Title: Rhizobium favelukesii dop (Probable periplasmic serine endoprotease DegP-like)

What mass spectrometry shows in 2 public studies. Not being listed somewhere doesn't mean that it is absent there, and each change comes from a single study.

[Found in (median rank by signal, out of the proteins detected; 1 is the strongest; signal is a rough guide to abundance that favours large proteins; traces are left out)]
- cultured cells  #130 of 3300 (1 study)

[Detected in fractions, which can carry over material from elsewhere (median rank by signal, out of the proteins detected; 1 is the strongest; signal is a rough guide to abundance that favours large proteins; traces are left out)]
- cultured cells, culture medium  #54 of 1000 (1 study)
- cultured cells, cytosol  #160 of 1800 (1 study)
- cultured cells, membranes  #750 of 2800 (1 study)